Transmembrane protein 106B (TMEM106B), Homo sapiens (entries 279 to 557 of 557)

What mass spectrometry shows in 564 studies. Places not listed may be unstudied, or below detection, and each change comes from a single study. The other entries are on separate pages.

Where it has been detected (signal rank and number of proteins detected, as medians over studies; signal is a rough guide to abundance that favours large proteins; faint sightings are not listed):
embryonic stem cells: no. 4100 of 7200 (3 studies, 3400 to 6100)
enteroids: no. 3800 of 6300 (1 study)
KCNR cells: no. 4500 of 8700 (1 study)
pancreatic islets: no. 4000 of 6900 (1 study)
H1299 cells: no. 4200 of 7500 (2 studies, 3800 to 4600)
GAMG cells: no. 4000 of 7000 (2 studies, 3800 to 4200)
ovarian tumor: no. 4200 of 7700 (2 studies, 4100 to 4400)
EA.hy926 cells: no. 4300 of 7900 (2 studies, 4100 to 4400)
NCI-H1975 cells: no. 4300 of 7900 (1 study)
embryoid bodies: no. 4100 of 7200 (1 study)
H4 cells: no. 3500 of 5100 (1 study)
THP-1 macrophages: no. 3700 of 5500 (3 studies, 1600 to 3800)
transplanted colon organoids: no. 4000 of 6700 (1 study)
GP2d cells: no. 3900 of 6200 (1 study)
HaCaT cells: no. 4700 of 9000 (2 studies, 4000 to 5400)
RCC4 cells: no. 4000 of 6300 (1 study)
bronchial epithelial cells (Homo sapiens with Severe acute respiratory syndrome coronavirus 2): no. 3600 of 5400 (1 study)
stem cell-derived cerebral organoids: no. 3700 of 5600 (1 study)
Huh7 cells (Homo sapiens with SARS coronavirus): no. 4000 of 6500 (1 study)
LNCaP cells: no. 4100 of 6600 (3 studies, 1800 to 5300)
HAP1 cells: no. 4300 of 7200 (8 studies, middle half 3600 to 4400)
left ventricle: no. 4100 of 6700 (2 studies, 3600 to 4700)
lung: no. 4300 of 7300 (4 studies, 2200 to 5400)
prefrontal cortex: no. 4700 of 8500 (1 study)
NB1 cells: no. 4600 of 8300 (2 studies, 4300 to 4900)
HEK293 Flp-In cells: no. 4600 of 8400 (1 study)
AGS cells: no. 3700 of 5300 (3 studies, 3500 to 4200)
MCF-7 cells: no. 4400 of 7500 (10 studies, middle half 3200 to 4900)
Flp-In 293 cells: no. 4500 of 7700 (1 study)
bone marrow mesenchymal stem cells: no. 4300 of 7100 (1 study)
colorectal tumor: no. 4600 of 8000 (2 studies, 3600 to 5500)
KBM-7 cells: no. 4500 of 7500 (1 study)
PEO1 cells: no. 4100 of 6300 (1 study)
low-grade serous ovarian carcinoma cell lines: no. 3800 of 5500 (1 study)
1BR3-hTERT cells: no. 4400 of 7400 (1 study)
bronchial epithelial cells: no. 3800 of 5500 (1 study)
exocrine pancreas: no. 4300 of 6700 (1 study)
synovial membrane: no. 4300 of 7000 (1 study)
Mast97 cells: no. 4900 of 8700 (1 study)
NCI-H292 cells: no. 4000 of 6000 (1 study)
OECM-1 cells: no. 4300 of 6700 (1 study)
HT-29 cells: no. 5000 of 9100 (3 studies, 3500 to 5000)
1321N1 cells: no. 5500 of 11000 (1 study)
lymphoma cell lines: no. 5000 of 9100 (1 study)
prostate cancer organoids: no. 4400 of 7100 (1 study)
differentiated neural progenitor cells: no. 4100 of 5900 (1 study)
MAST109 cells: no. 5000 of 8700 (1 study)
HMC3 cells: no. 4800 of 8100 (2 studies, 4100 to 5500)
HFFF-TERT fibroblasts: no. 4500 of 7000 (1 study)
HFFF-TERT fibroblasts (Homo sapiens with Vaccinia virus): no. 4500 of 7200 (1 study)
A431 cells: no. 4800 of 8000 (2 studies, 4500 to 5100)
osteosarcoma cells: no. 4500 of 7100 (1 study)
LM2 cells: no. 4600 of 7400 (1 study)
BLM cells: no. 4800 of 7700 (1 study)
metastatic pancreatic ductal adenocarcinoma tumor: no. 4500 of 7000 (1 study)
ovarian clear cell carcinoma cells: no. 4300 of 6100 (1 study)
MEG-01 cells: no. 4700 of 7300 (2 studies, 4600 to 4700)
leukemic stem/progenitor cells: no. 4800 of 7800 (1 study)
RKO cells: no. 4600 of 7000 (3 studies, 2100 to 4800)
pancreatic neuroendocrine neoplasm: no. 4600 of 7000 (1 study)
OCI-Ly1 cells: no. 4900 of 7900 (1 study)
TIG-3 cells: no. 4500 of 6700 (1 study)
T47D cells: no. 4600 of 6900 (1 study)
TEX cells: no. 4600 of 6800 (1 study)
hippocampal graft (Homo sapiens with Mus musculus): no. 5000 of 7600 (1 study)
mesangial cells: no. 4800 of 6800 (1 study)
OVCAR-3 cells: no. 5400 of 8700 (2 studies, 4400 to 6400)
breast: no. 5000 of 7300 (1 study)
SK-MEL-147 cells: no. 5300 of 8000 (1 study)
D283 Med cells: no. 5900 of 9600 (1 study)
LP-1 cells: no. 5500 of 8100 (1 study)
MEL202 R625G-DEG cells: no. 5400 of 7900 (1 study)
iPSC-derived neural cells: no. 5600 of 8300 (1 study)
head and neck squamous cell carcinoma tumor: no. 6000 of 9200 (1 study)

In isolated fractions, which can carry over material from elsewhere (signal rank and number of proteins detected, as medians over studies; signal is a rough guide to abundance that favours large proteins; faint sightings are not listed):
A549 cells, late endosomes (Homo sapiens with Influenza A virus): no. 13 of 7200 (1 study)
A549 cells, early endosomes (Homo sapiens with Influenza A virus): no. 53 of 7400 (1 study)
HEK293T cells, lysosomes: no. 56 of 2700 (1 study)
K562 cells, lysosomes: no. 240 of 3700 (1 study)
MDA-MB-231 cells, perchloric acid-soluble fraction: no. 120 of 540 (1 study)
ARPE-19 cells, late endosomes: no. 290 of 2400 (1 study)
MRC-5 cells, membranes: no. 340 of 2800 (1 study)
cardiac progenitor cells, extracellular vesicles: no. 220 of 880 (1 study)
angular gyrus, sarkosyl-insoluble fraction: no. 510 of 4000 (1 study)
myoblasts, membranes: no. 460 of 3000 (1 study)
ARPE-19 cells, early endosomes: no. 480 of 2600 (1 study)
IMR-90 cells, lysosomes: no. 350 of 1300 (1 study)
K562 cells, lysosomal insoluble fraction: no. 580 of 3600 (1 study)
vascular smooth muscle cells, extracellular vesicles: no. 600 of 3900 (1 study)
rhabdomyosarcoma cells, membranes: no. 670 of 4500 (1 study)
OMM2.5 cells, extracellular vesicles: no. 410 of 1600 (1 study)
MCF-12F cells, mitochondria: no. 480 of 2100 (1 study)
NGP cells, plasma membrane: no. 930 of 5500 (1 study)
engineered vascular tissue, soluble extract: no. 1100 of 8100 (1 study)
NLF cells, plasma membrane: no. 860 of 4300 (1 study)
IMR-5 cells, plasma membrane: no. 890 of 4500 (1 study)
SH-SY5Y cells, plasma membrane: no. 930 of 4600 (1 study)
K562 cells, mitochondria insoluble fraction: no. 760 of 2700 (1 study)
SK-N-AS cells, plasma membrane: no. 1000 of 4400 (1 study)
HCT116 cells, membranes: no. 1000 of 3800 (1 study)
engineered vascular tissue, ECM-enriched extract (guanidine): no. 1600 of 7800 (1 study)
NBL-S cells, plasma membrane: no. 1400 of 4800 (1 study)
IMR-90 cells, soluble fraction: no. 1800 of 7100 (1 study)

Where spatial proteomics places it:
lysosome: Flp-In 293 cells, HFFF2 cells, U2OS cells, liver, SGBS adipocytes, iNeurons
Golgi apparatus, including endosome and lysosome: HCC827 cells, MCF7 cells, NCI-H322 cells, U251 cells

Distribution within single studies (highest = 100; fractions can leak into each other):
biliary tract cancer cell lines 100, pancreas cancer cell lines 86, central nervous system cancer cell lines 60, pleura cancer cell lines 58, down to haematopoietic and lymphoid cancer cell lines 13
hCMEC/D3 cells plasma membrane 100, hCMEC/D3 cells crude membranes 66, HBMEC/ciB cells plasma membrane 50, HBMEC/ciB cells crude membranes 35
HCC70 cells 100, BT-549 cells 99, HCC1569 cells 76, HCC1954 cells 67, down to SK-BR-3 cells 51
HCC1419 cells 100, HCC38 cells 83, MDA-MB-157 cells 80, CAL-51 cells 76, down to T47D cells 51
hepatic stellate cells 100, liver sinusoidal endothelial cells 29, hepatocytes 15, Kupffer cells 13
foreskin fibroblasts 100, embryoid bodies 40, induced pluripotent stem cells 36
A-498 cells 100, Caki-1 cells 26, ACHN cells 26, Caki-2 cells 18
SK-MEL-3 cells 100, G-361 cells 58, SK-MEL-1 cells 31, SH-4 cells 31, down to A375 cells 21
TALL-104 cells 100, COG-LL-394h cells 89, COG-LL-317 cells 89, NALM-6 cells 88, down to DND-41 cells 19
SU.86.86 cells 100, COR-L24 cells 73, TT cells 66, KYSE-270 cells 37
SNU-387 cells 100, SNU-182 cells 85, Hep3B cells 81, HLF cells 60, down to HepG2 cells 22
AsPC-1 cells 100, PANC-1 cells 53, HPAC cells 51, MIA PaCa-2 cells 27, down to SW1990 cells 8
SNU-387 cells 100, SNU-182 cells 86, Hep3B cells 83, HLF cells 60, down to HepG2 cells 23
NCI-H1975 cells culture medium 100, NCI-H23 cells culture medium 52, NCI-H1437 cells culture medium 34
GIN31 cells 100, astrocytes 68, GIN8 cells 65, GIN28 cells 31
GIN31 cells membranes 100, GIN8 cells membranes 57, astrocytes membranes 32, GIN28 cells membranes 19
fractions of HEK293T cells: SEC61b-positive ER membrane vesicles 100, microsomes 98, whole 43
fractions of MDA-MB-231 cells: small extracellular vesicles 100, blebbisomes 65, large extracellular vesicles 48, motile vesicles 37

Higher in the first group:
CR-1-31-B (10 nM, 36 h) vs DMSO [human A375 melanoma cells]: 1.6x (n=4)
actinomycin D + nutlin-3a vs untreated [human A549 lung carcinoma cells (lysate)]: 2.2x (n=3)
dexamethasone (1 µM, 48 h) vs untreated [human A549 lung adenocarcinoma cells]: 1.7x (n=4)
cisplatin vs dimethylformamide vehicle [human A549 lung carcinoma cells]: 2x (n=5)
3D culture vs 2D adherent culture, control shGFP cells [human A673 Ewing sarcoma cells]: 1.3x (n=3)
doxycycline-induced EWSR1-FLI1 knockdown vs untreated [human A673 Ewing sarcoma cells with doxycycline-inducible EWSR1-FLI1 shRNA]: 1.6x (n=3)
100 µM paraquat (24 h) vs untreated [primary human brain microvascular endothelial cells expanded in culture]: 1.9x (n=3)
day 70 vs day 0 of differentiation [human cerebral organoids derived from stem cells]: 1.4x (n=4)
day 120 vs day 0 of differentiation [human cerebral organoids derived from stem cells]: 1.4x (n=4)
1% O2 vs 20% O2 for 7 days [primary human coronary artery endothelial cells cultured for 7 days]: 3.9x (n=5)
cortical organoids (IDMA medium) vs undifferentiated iPSCs [10-week cortical organoids differentiated from human induced pluripotent stem cells vs human induced pluripotent stem cells (UCLiOO017-A-1 line)]: 3x (n=3)
cortical organoids (BrainPhys medium) vs undifferentiated iPSCs [10-week cortical organoids differentiated from human induced pluripotent stem cells vs human induced pluripotent stem cells (UCLiOO017-A-1 line)]: 2.4x (n=3)
Torin plus ATR inhibitor vs Torin alone [cultured human cells (FamC set)]: 1.8x (n=4)
STM METTL3 inhibitor vs DMSO [cultured human cells]: 1.4x (n=4)
conversion into adipocyte-like cells vs non-converted fibroblasts [normal human dermal fibroblasts cultured in vitro]: 2.5x (n=6)
14 days of differentiation (PBS) vs undifferentiated [human neural stem cells differentiated in culture for 14 days vs human neural stem cells in culture]: 2.1x (n=3)
30 days of differentiation vs undifferentiated stem cells [human neocortex-derived neuroepithelial stem cell cultures]: 2.8x (n=3)
60 days of differentiation vs undifferentiated stem cells [human neocortex-derived neuroepithelial stem cell cultures]: 4.4x (n=3)
90 days of differentiation vs undifferentiated stem cells [human neocortex-derived neuroepithelial stem cell cultures]: 3.9x (n=3)
120 days of differentiation vs undifferentiated stem cells [human neocortex-derived neuroepithelial stem cell cultures]: 4.5x (n=2)
doxycycline-induced EWSR1-FLI1 knockdown vs untreated [human EW-22 Ewing sarcoma cells with doxycycline-inducible EWSR1-FLI1 shRNA]: 1.6x (n=3)
5 µM FRB44 vs untreated [patient-derived GNS166 glioma stem cells cultured as adherent neural stem cell cultures]: 1.6x (n=4)
gefitinib-resistant HCC827/GR vs parental HCC827 [human HCC827 lung adenocarcinoma cells]: 3x (n=3)
CSC-enriched spheroids in serum-free 3D culture vs adherent parental cells in serum-containing medium [human HCT116 colorectal cancer cells]: 10x (n=3)
TSPAN3 overexpression vs CD63 overexpression [extracellular vesicles from human HEK-293T cells]: 2.9x (n=3)
MG132 vs DMSO in cysteine-free medium [human HEK293T cells]: 1.6x (n=4)
HNF4A DNA-binding domain deletion vs wild type, at day 9 [hepatic progenitor cells (day 9 of differentiation) derived from human embryonic stem cells]: 1.5x (n=4)
HCMV infection (72 h) vs mock, in wild-type cells [human HFF-1 foreskin fibroblasts]: 1.5x (n=4)
vaccinia virus infection (18 h) vs mock [human HFFF-TERT fibroblasts, cell-surface glycoprotein enrichment]: 1.9x (n=2)
PHD2 and GSTP1 double knockout vs control [human HT29 colorectal cancer cells]: 1.9x (n=3)
10 mM FAC vs untreated [human Huh7 hepatoma cells]: 1.7x (n=4)
10 mM FAC with copper vs untreated [human Huh7 hepatoma cells]: 1.7x (n=4)
day 7 vs day 0 of differentiation [human imBMEP-A immortalized bone marrow erythroid progenitor cells]: 3.2x (n=8)
Ngn2-induced neurons (18 days) vs hiPSCs [human hiPSC-derived Ngn2-induced neurons vs human hiPSCs]: 2x (n=2)
ATG12 knockout vs wild type [day-12 induced neurons derived from human H9 embryonic stem cells]: 1.9x (n=3)
9 days of differentiation vs undifferentiated iPSCs [human iPSC-derived NGN2-induced glial-free excitatory neurons (igNeurons) differentiated from iPSCs]: 1.8x (n=3)
day 40 neurons vs undifferentiated iPSCs [human iPSC-derived NGN2-induced glial-free excitatory neurons (igNeurons) differentiated from iPSCs]: 1.7x (n=3)
day 7 of neuronal induction vs undifferentiated iPSCs [human iPSC-derived cells carrying doxycycline-inducible NGN2, cultured feeder-free]: 1.8x (n=3)
day 14 of neuronal induction vs undifferentiated iPSCs [human iPSC-derived cells carrying doxycycline-inducible NGN2, cultured feeder-free]: 1.9x (n=3)
day 17 of differentiation vs day 0 [human induced pluripotent stem cells differentiated into keratinocytes in culture]: 1.9x (n=5)
day 28 of neuronal differentiation vs undifferentiated iPSCs [human KOLF2.1J iPSCs differentiated into neurons in culture]: 2x (n=5)
day 7 of differentiation vs day 0 iPSCs [human Ff-I01 iPSCs differentiated into hepatocyte-like cells in 2D culture]: 1.6x (n=3)
day 9 of differentiation vs day 0 iPSCs [human Ff-I01 iPSCs differentiated into hepatocyte-like cells in 2D culture]: 2.1x (n=3)
day 11 of differentiation vs day 0 iPSCs [human Ff-I01 iPSCs differentiated into hepatocyte-like cells in 2D culture]: 2x (n=3)
day 13 of differentiation vs day 0 iPSCs [human Ff-I01 iPSCs differentiated into hepatocyte-like cells in 2D culture]: 1.7x (n=3); this study has 2 more such comparisons
apical-out suspension culture vs Matrigel culture, both in differentiation medium for 6 days [human jejunal enteroids derived from adult stem cells]: 2.9x (n=4)
MYLIP knockdown vs non-targeting control [lysosomes isolated by Lyso-IP from human K562 CRISPRi cells (total lysosomal extract)]: 1.6x (n=3)
hepatocellular carcinoma tumor vs adjacent non-tumor tissue [liver tissue from patients with hepatocellular carcinoma]: 2.7x (n=124)
10 nM R1881 vs ethanol vehicle [human LNCaP cells grown in charcoal-stripped serum medium]: 1.8x (n=3)
day 15 of differentiation vs day 0, wild type [human LUHMES cells differentiated towards neurons in culture]: 2.1x (n=3)
co-culture with neural progenitor cells vs spheroids alone [human MCF-7 breast cancer cells FACS-sorted from 3D spheroids]: 1.9x (n=4)
long-term estrogen-deprived (LTED) cells in their own estrogen-free medium vs parental cells in normal medium [human MCF7 breast cancer cells]: 2.3x (n=3)
long-term estrogen deprivation vs parental regular medium [human MCF7 breast cancer cells]: 2.9x (n=3)
palbociclib (7 days) vs DMSO, in serum-containing medium [human MDA-MB-231 breast cancer cells]: 1.7x (n=2)
palbociclib (7 days) vs DMSO, serum-free medium for the last 24 h [human MDA-MB-231 breast cancer cells]: 1.3x (n=3)
radioresistant vs parental (radiosensitive) [human MDA-MB-231 triple-negative breast cancer cells]: 1.8x (n=3)
M2c (M-CSF, then IL-10) vs M1 (GM-CSF, then LPS and IFN-γ) [primary human monocyte-derived macrophages differentiated in vitro from blood CD14+ monocytes]: quantified only in M2c (n=4)
DOT1L inhibitor plus EZH2 inhibitor vs DMSO [human OCI-Ly18 diffuse large B cell lymphoma cells]: 1.5x (n=4)
DOT1L inhibitor plus EZH2 inhibitor vs DMSO [human OCI-Ly8 diffuse large B cell lymphoma cells]: 1.7x (n=4)
doxycycline-induced CDS2 knockout vs DMSO vehicle [human OMM2.5 uveal melanoma cells expressing Cas9 with a doxycycline-inducible CDS2 sgRNA]: 1.5x (n=3)
PRLX-93936 (500 nM, 10 h) vs DMSO [human PANC-1 pancreatic cancer cells]: 1.8x (n=3)
JWJ-01-306 (5 days) vs DMSO [human pancreatic ductal adenocarcinoma cells]: 1.5x (n=3)
sotorasib plus JWJ-01-306 vs sotorasib alone (5 days) [human pancreatic ductal adenocarcinoma cells]: 1.5x (n=3)
day 59 duct-like organoids vs day 13 pancreatic progenitors [pancreatic cells differentiated in vitro from human embryonic stem cell line HUES8]: 1.3x (n=3)
500 nM brequinar (7 days) vs DMSO [human PaTu-8902 pancreatic cancer cells]: 1.4x (n=3)
signet ring carcinoma cells vs non-cancerous epithelial cells [laser-microdissected cells from formalin-fixed prostate tissue of a patient with signet ring cell carcinoma]: 2.8x (n=3)
doxycycline-induced EWSR1-FLI1 knockdown vs untreated [human RD-ES Ewing sarcoma cells with doxycycline-inducible EWSR1-FLI1 shRNA]: 1.6x (n=3)
day 3 vs day 0 of neuronal induction, 2D culture [human ReNcell neural stem cells differentiated into neurons]: 2.1x (n=2)
day 8 vs day 0 of neuronal induction, 2D culture [human ReNcell neural stem cells differentiated into neurons]: 1.5x (n=2)
day 18 vs day 0 of neuronal induction, 2D culture [human ReNcell neural stem cells differentiated into neurons]: 1.7x (n=2)
day 3 vs day 0 of neuronal induction, 3D culture [human ReNcell neural stem cells differentiated into neurons]: 1.3x (n=2)
palbociclib 6 days vs 2 days [human RPE1 cells arrested in G1 with palbociclib]: 1.3x (n=3)
heterozygous USP7 knockout vs wild type, undifferentiated [human SH-SY5Y neuroblastoma cells]: 2.3x (n=3)
differentiation for 10 days vs undifferentiated, wild type [human SH-SY5Y neuroblastoma cells]: 1.7x (n=3)
VZV infection (22 h) vs uninfected [human SK-N-BE2 neuroblastoma cells]: 1.7x (n=4)
VZV infection (30 h) vs uninfected [human SK-N-BE2 neuroblastoma cells]: 1.6x (n=4)
DOT1L inhibitor plus EZH2 inhibitor vs DMSO [human SU-DHL-6 diffuse large B cell lymphoma cells]: 2x (n=4)
MZ1-resistant vs parental [human SUM159 breast cancer cells]: 1.5x (n=4)
PMA-differentiated M0 macrophages vs undifferentiated THP-1 monocytes [PMA-differentiated human THP-1 macrophages vs human THP-1 cells]: 1.7x (n=3)
recipients 4 weeks after transplantation vs donors before transplantation [urine of people in living kidney transplantation]: 2.3x (n=23)
recipients 1 year after transplantation vs donors before transplantation [urine of people in living kidney transplantation]: 2.5x (n=4)
TA shRNA knockdown vs wild type (10 days) [human WaGa Merkel cell carcinoma cells]: 1.8x (n=3)
etoposide-resistant WERI-ETOR vs parental WERI-RB1 [human WERI-RB1 retinoblastoma cells]: 1.8x (n=5)

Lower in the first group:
NS1 G184R vs NS1 G184 virus (dsRNA-binding mutant, F103/M106 background) [human A549 cells]: quantified only in dsRBD mutant FM G184 (n=6)
influenza A virus infection (18 h) vs mock [human A549 cells]: 1.8x (n=3)
RS-35d (20 µM, 24 h) vs DMSO vehicle [human BxPC-3 pancreatic ductal adenocarcinoma cells]: quantified only in Control (n=3)
SARS-CoV-2 infection (24 h) vs mock [human Calu-3 cells]: 1.6x (n=3)
HA-tagged Orf9b expression vs mock, in TOM70 knockdown cells [human HEK293 cells grown on galactose medium]: quantified only in KD mock (n=4)
TSPAN2 overexpression vs CD63 overexpression [extracellular vesicles from human HEK-293T cells]: 15x (n=3)
HNF4A SUMO consensus motif mutant (K365R, D367A) vs wild type, at day 9 [hepatic progenitor cells (day 9 of differentiation) derived from human embryonic stem cells]: 1.6x (n=4)
iPSC 201B7 vs parental dermal fibroblasts [human induced pluripotent stem cells 201B7 vs human dermal fibroblasts HDF1388 in culture]: 3.4x (n=3)
passage 0 vs day 17 of differentiation [human induced pluripotent stem cells differentiated into keratinocytes in culture]: 1.7x (n=5)
HSV-1 (MOI 1, 5 days) vs mock infection [human iPSC-derived (KOLF2.1J) neurons differentiated for 21 days]: 1.7x (n=3)
day 4 of differentiation vs day 0 iPSCs [human Ff-I01 iPSCs differentiated into hepatocyte-like cells in 2D culture]: 1.8x (n=2)
ATP6V1E1 knockdown vs non-targeting control [lysosomes isolated by Lyso-IP from human K562 CRISPRi cells (total lysosomal extract)]: 1.7x (n=3)
day 34 vs day 22 of differentiation [kidney organoids differentiated from human induced pluripotent stem cells]: 2.1x (n=3)
squamous cell carcinoma vs adenocarcinoma [early-stage non-small cell lung cancer tumours]: 1.3x (n=32)
large cell neuroendocrine carcinoma vs adenocarcinoma [early-stage non-small cell lung cancer tumours]: 1.4x (n=10)
tamoxifen-resistant (TAMR) vs parental, both serum-starved and unstimulated [human MCF7 breast cancer cells]: 2.1x (n=3)
tamoxifen-resistant (TAMR) cells with 4-hydroxytamoxifen vs parental cells in normal medium [human MCF7 breast cancer cells]: 2.1x (n=3)
Melbourne Medium vs conventional DMEM, both in 2D culture [human MDA-MB-231 breast cancer cells]: 2.2x (n=4)
48 h after enzymatic dissociation vs undissociated monolayer [human induced pluripotent stem cell-derived retinal pigment epithelium monolayers]: 1.6x (n=3)
enlarged cells vs contact-inhibited cells, both in palbociclib for 6 days [human RPE1 cells arrested in G1 with palbociclib]: 1.3x (n=3)
KSFM vs MEM culture medium in RWPE-1 cells [human RWPE-1 benign prostate epithelial cells]: 1.5x (n=3)
retinoic acid then retinoic acid plus TPA in 10% FBS for 6 days vs undifferentiated [human SH-SY5Y neuroblastoma cells]: 1.8x (n=3)
retinoic acid then retinoic acid plus TPA in 3% FBS for 6 days vs undifferentiated [human SH-SY5Y neuroblastoma cells]: 2x (n=3)
temozolomide for 3 days vs untreated [human U251 glioblastoma cells under continuous temozolomide treatment]: 1.7x (n=5)
temozolomide for 6 days vs untreated [human U251 glioblastoma cells under continuous temozolomide treatment]: 2.1x (n=5)
temozolomide for 10 days vs untreated [human U251 glioblastoma cells under continuous temozolomide treatment]: 1.7x (n=5)
temozolomide for 21 days vs untreated [human U251 glioblastoma cells under continuous temozolomide treatment]: 1.5x (n=5)
H2O2 (60 min) vs untreated [chromatin fraction of human U2OS cells]: 1.5x (n=4)

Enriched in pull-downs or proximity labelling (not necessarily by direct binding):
HA-SARS-CoV-2 ORF3 pull-down vs control pull-down [anti-HA pull-downs from human A549 cells expressing HA-tagged viral proteins]: 13x (n=4)
anti-PD-L1 proximity biotinylation pull-down vs IgG1 isotype control [streptavidin pull-downs of surface proximity-biotinylated proteins from human BLM melanoma cells]: 3.9x (n=3)
HA lysosome IP vs FLAG control IP, both DMSO-treated [lysosome immunoprecipitates (LysoIP, HA-tagged) from patient-derived glioblastoma stem-like cells vs FLAG-tag control immunoprecipitates from patient-derived glioblastoma stem-like cells]: 4.2x (n=4)
HA lysosome IP vs FLAG control IP, both mepazine-treated [lysosome immunoprecipitates (LysoIP, HA-tagged) from patient-derived glioblastoma stem-like cells vs FLAG-tag control immunoprecipitates from patient-derived glioblastoma stem-like cells]: quantified only in HA mepazine (n=4)
FLAG-ACAD11 pull-down vs empty vector control pull-down [anti-FLAG pull-downs from human HEK293 cells]: 2.8x (n=5)
TurboID-TMEM192 vs cytosolic TurboID-NES, both after starvation and replenishment [streptavidin pull-downs of biotinylated proteins from human Flp-In T-REx 293 cells expressing TurboID fusions]: quantified only in TMEM192 replenished (n=3)
TMEM192-3xHA vs TMEM192-2xFLAG IP, in parental cells [lysosome immunoprecipitations from human 293T cells expressing tagged TMEM192]: quantified only in PAR HA LysoIP (n=4)
TMEM192-3xHA vs TMEM192-2xFLAG IP, in TECPR2 mutant cells [lysosome immunoprecipitations from human 293T cells expressing tagged TMEM192]: quantified only in MUT HA LysoIP (n=4)
endosome APEX2 (2xFYVE) vs cytosolic APEX2 (NES) [streptavidin pull-downs of APEX2-biotinylated proteins from human HEK293T cells]: 2.6x (n=3)
lysosomal APEX2 (LAMP1) vs cytosolic APEX2 (NES) [streptavidin pull-downs of APEX2-biotinylated proteins from human HEK293T cells]: 9.4x (n=3)
late endosome/lysosome APEX2 (LAMTOR1) vs cytosolic APEX2 (NES) [streptavidin pull-downs of APEX2-biotinylated proteins from human HEK293T cells]: 15x (n=3)
wild-type FLAG-TMEM106B pull-down vs negative control [anti-FLAG pull-downs from human HEK293T cells transiently transfected with 3xFLAG-TMEM106B]: 2.4x (n=3)
FLAG-TMEM106B K3A/K14A pull-down vs negative control [anti-FLAG pull-downs from human HEK293T cells transiently transfected with 3xFLAG-TMEM106B]: 2.1x (n=3)
FLAG-TMEM106B C61S/C64S pull-down vs negative control [anti-FLAG pull-downs from human HEK293T cells transiently transfected with 3xFLAG-TMEM106B]: 2.4x (n=3)
BirA-TRIM2 wild type vs BirA alone, no proteasome inhibitor [streptavidin pull-downs of biotinylated AviTag-ubiquitin from human HEK293T cells co-expressing HA-BirA fusions]: 2.2x (n=2)
TurboID-TMEM120A vs TurboID-NES [streptavidin pull-downs from ER membrane fractions of human HEK293T cells treated with oleic acid]: 4.6x (n=3)
N3pSof probe (200 µM) vs DMSO [probe-labelled protein enrichments from human HEK293T cells]: 3.6x (n=4)
proN6pA probe (100 µM) vs DMSO [probe-labelled protein enrichments from human HEK293T cells]: 8.1x (n=4)
Ac4GalNAz-labelled pull-down vs vehicle (DMSO) pull-down [streptavidin pull-downs of newly synthesized extracellular matrix proteins from human NCI-H358 lung carcinoma cell tumoroids]: quantified only in tumoroid Ac4GalNAz (n=4)
endocytosed biotinylated capture vs control capture, hypoxia [streptavidin pull-downs from patient-derived glioblastoma culture U3047MG]: quantified only in Endocytosed hypoxia (n=3)
endocytosed biotinylated capture vs control capture, hypoxia [streptavidin pull-downs from patient-derived glioblastoma culture U3017MG]: 6.1x (n=3)
endocytosed biotinylated capture vs control capture, hypoxia [streptavidin pull-downs from human U87MG glioma cells]: quantified only in Endocytosed hypoxia (n=3)

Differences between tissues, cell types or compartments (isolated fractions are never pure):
late vs early endosomes, infected without amphotericin B [Homo sapiens A549 cells]: 3.8x higher (n=3)
density fraction 4 (endo-lysosomal-enriched EVs) vs fraction 1 (plasma membrane-enriched EVs) [extracellular vesicles isolated by density gradient from postmortem brain tissue of individuals with Alzheimer's disease]: 2.4x higher (n=8)
density fraction 8 vs fraction 1 [extracellular vesicles isolated by density gradient from postmortem brain tissue of individuals with Alzheimer's disease]: 4x higher (n=5)
P1 vs P2 subpopulation [small extracellular vesicles from human cardiac progenitor cell cultures, SEC-separated]: quantified only in P2 middle (n=4)
P3 vs P2 subpopulation [small extracellular vesicles from human cardiac progenitor cell cultures, SEC-separated]: quantified only in P2 middle (n=4)
membrane/organelle fraction vs cytosol, resting cells [Homo sapiens CD4+ T cells]: 3.7x higher (n=3)
fibroblasts vs iPSCs [Homo sapiens]: 2.5x higher (n=3)
nuclear vs cytoplasmic fraction, mock-infected [Homo sapiens foreskin fibroblasts]: 2.2x lower (n=3)
HBMEC/ciB vs hCMEC/D3 plasma membrane [Homo sapiens plasma membrane]: 1.9x lower (n=3)
microsomes vs cell lysate [human HEK293T cells expressing cleavable epitope-tagged SEC61b]: 2.1x higher (n=3)
hepatic stellate cells vs hepatocytes [Homo sapiens]: 6.5x higher (n=3)
HepG2 cells vs PH5CH hepatocytes [Homo sapiens]: 1.8x lower (n=3)
neurites vs somata, wild-type ZNF804A [Homo sapiens iPSC-derived cortical neurons]: 2x lower (n=5)
100,000 g pellet vs 10,000 g pellet [extracellular vesicles from conditioned medium of human Jurkat cells]: 2.1x higher (n=3)
liver sinusoidal endothelial cells vs hepatocytes [Homo sapiens]: 1.9x higher (n=3)
MoVes vs small EVs [extracellular vesicles from human MDA-MB-231 breast cancer cells]: 2.6x lower (n=3)
extracellular vesicle fraction vs soluble factor fraction [serum-free conditioned medium of human MRC5 lung fibroblasts]: quantified only in EV fraction (n=5)
hSYN1::dTomato+ neurons vs SOX2::EGFP+ progenitors at day 120 [Homo sapiens]: 1.4x higher (n=3)

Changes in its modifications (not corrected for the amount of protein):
K178 acetylation (Q9NUM4): HDAC3 knockout with catalytically inactive HDAC3 vs wild type [human HAP1 cells]: 2x lower (n=3)
S13 phosphorylation (Q9NUM4): 10% serum (10 min) vs untreated [human ML-1 cells]: 7.6x lower (n=4)
S33 phosphorylation (Q9NUM4): 1 day vs 0 min of differentiation [human pluripotent stem cells differentiating into cerebral organoids]: 1.4x lower (n=4)
S33 phosphorylation (Q9NUM4): 4 days vs 0 min of differentiation [human pluripotent stem cells differentiating into cerebral organoids]: 1.7x lower (n=4)
S33 phosphorylation (Q9NUM4): 8 days vs 0 min of differentiation [human pluripotent stem cells differentiating into cerebral organoids]: 1.5x lower (n=4)
Y50 phosphorylation (Q9NUM4): imatinib-resistant ImR vs parental K562, both drug-free [human K562 chronic myeloid leukemia cells and their imatinib-resistant derivative ImR]: 2.2x higher (n=4)